Title: thyA2 – Thymidylate synthase 2, Bacillus subtilis

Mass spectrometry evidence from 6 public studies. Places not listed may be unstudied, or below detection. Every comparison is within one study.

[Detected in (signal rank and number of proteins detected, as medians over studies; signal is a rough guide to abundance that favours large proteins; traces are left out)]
- cultured cells: #1000 of 1700 (5 studies, 730 to 1100)
- pellicle biofilm: #1500 of 2500 (1 study)

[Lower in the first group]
- 3% ethanol (60 min) vs untreated, in stressosome deletion strain — Bacillus subtilis PY79 cells with clean deletion of rsbRA-rsbS and all other stressosome components — 1.8-fold (n=3)
- 3% ethanol (60 min) vs untreated, in rsbRA/rsbS stop-codon strain — Bacillus subtilis PY79 cells with stop codons in rsbRA and rsbS and deletion of other stressosome components — 3.2-fold (n=3)